**mek-2, Mitogen activated protein kinase kinase 2 in Neurospora crassa**

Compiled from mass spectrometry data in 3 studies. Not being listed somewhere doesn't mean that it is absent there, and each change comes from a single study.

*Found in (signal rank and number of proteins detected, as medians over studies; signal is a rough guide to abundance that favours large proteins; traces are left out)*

cultured cells  rank 1300 of 3200 (2 studies, 1200 to 1400)
mycelium  rank 1400 of 3600 (1 study)
conidia  rank 2400 of 3600 (1 study)